Polar metabolites (positive-ion LC-MS) in wild-type mouse CD19-BBz CD8 CAR-T cells

Mouse CD8 T cells were activated, transduced with a CD19-targeting CAR carrying a 4-1BB domain, expanded for six days with IL-2 and enriched for CAR-positive cells. Their polar metabolites were measured by reversed-phase LC-MS in positive ion mode. These wild-type cells are the baseline for a study of MCJ (DnaJC15), a negative regulator of mitochondrial Complex I.

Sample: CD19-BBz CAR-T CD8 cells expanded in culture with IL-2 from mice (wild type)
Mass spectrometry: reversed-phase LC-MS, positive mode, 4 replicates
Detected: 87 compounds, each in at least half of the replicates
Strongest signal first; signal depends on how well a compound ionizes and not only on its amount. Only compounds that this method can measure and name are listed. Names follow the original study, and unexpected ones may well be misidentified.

Glutathione
AMP
Nicotinamide
Proline
Arginine
5-Oxoproline
Leucine or Isoleucine
Valine
Creatine
Glutamic acid
GMP
Taurine
Choline
Tyrosine
Phenylalanine
Aspartic acid
Hypoxanthine
Adenine
Cysteinylglycine
CAR 12:1
Alanine
Adenosine
Methionine
Carnitine
Guanine
Tryptophan
Glutamine
Creatinine
UMP
Uric acid
Homocarnosine
Serine
trans-4-Hydroxyproline
Histidine
CAR 2:0
NAD+
Threonine
Acetylcholine
CMP
Asparagine
Lysine
Glutathione disulfide
Ornithine
Ascorbic acid
Cytosine
Dehydroascorbic acid
Hypotaurine
Xanthine
Inosine
Spermidine
gamma-Glutamylcysteine
ADP
S-Adenosylmethionine
N-Acetylcitrulline
Sphingosine
CAR 3:0
Uracil
Guanidoacetic acid
Guanosine
Anthranilic acid
Methionine sulfoxide
S-Adenosylhomocysteine
UDP
Argininosuccinic acid
Citrulline
Indolepyruvic acid
5-Hydroxyisouric acid
IMP
Cytidine
Putrescine
Indole-3-acetaldehyde
Phosphoserine
CAR 16:0
CAR 4:0
Spermine
dAMP
Cysteine
CAR 6:0
CAR 18:0
Indole-3-acetic acid
CAR 10:1
CAR 18:1
CAR 16:1
Cystine
CAR 8:0
CAR 14:0
NADP+

Glutathione gives the strongest signal, followed by AMP, nicotinamide and a range of amino acids, as expected for a lymphocyte extract. A high AMP signal can partly reflect breakdown of ATP during sample handling. Long-chain acylcarnitines sit near the bottom.